Title: A0A287GFX8 (6-phosphogluconate dehydrogenase decarboxylating), Hordeum vulgare

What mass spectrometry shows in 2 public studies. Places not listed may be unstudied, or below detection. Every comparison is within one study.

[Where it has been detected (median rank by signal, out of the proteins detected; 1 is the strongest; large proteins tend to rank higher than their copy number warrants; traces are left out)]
* root tip  #540 of 3900 (1 study)
* root  #1100 of 1900 (1 study)

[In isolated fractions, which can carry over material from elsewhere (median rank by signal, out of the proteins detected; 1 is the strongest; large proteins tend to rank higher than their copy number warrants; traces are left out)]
* root tip, chromosome-depleted fraction  #500 of 4200 (1 study)
* root tip, chromosomes  #520 of 3400 (1 study)